**CNTN1 Contactin-1 in Macaca fascicularis [A0A2K5VCS7]**

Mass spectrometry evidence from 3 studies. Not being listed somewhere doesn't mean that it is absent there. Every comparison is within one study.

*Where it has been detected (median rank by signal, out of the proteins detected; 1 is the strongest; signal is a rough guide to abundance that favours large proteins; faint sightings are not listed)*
• cerebral cortex; no. 53 of 5300 (1 study)
• spinal cord; no. 100 of 5200 (1 study)
• cerebrospinal fluid; no. 85 of 640 (1 study)

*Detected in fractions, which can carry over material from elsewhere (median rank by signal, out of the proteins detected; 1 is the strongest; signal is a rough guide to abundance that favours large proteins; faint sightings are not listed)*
• cerebral cortex, synaptosomes; no. 120 of 7900 (1 study)